# OsJ_07472, ACT domain-containing protein, Oryza sativa

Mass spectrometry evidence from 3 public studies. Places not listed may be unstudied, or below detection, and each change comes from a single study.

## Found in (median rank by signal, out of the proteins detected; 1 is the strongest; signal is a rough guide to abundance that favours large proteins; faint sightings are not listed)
  seed — rank 610 of 6000 (1 study)
  cultured cells — rank 770 of 1900 (1 study)
  leaf — rank 2000 of 7700 (2 studies, 1800 to 2200)

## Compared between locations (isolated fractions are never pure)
  seed vs leaf — Oryza sativa — 5.4x higher (n=3)